# tbb2c, Tubulin beta chain, Salmo salar

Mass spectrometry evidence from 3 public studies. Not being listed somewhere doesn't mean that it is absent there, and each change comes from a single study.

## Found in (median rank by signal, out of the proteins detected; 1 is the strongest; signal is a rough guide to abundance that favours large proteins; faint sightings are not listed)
telencephalon | #23 of 9700 (1 study)
pituitary gland | #23 of 9400 (1 study)
medulla oblongata | #26 of 9100 (1 study)
cerebellum | #34 of 9300 (1 study)
optic tectum | #62 of 9400 (1 study)
blood serum | #280 of 440 (1 study)
skin mucus | #500 of 860 (1 study)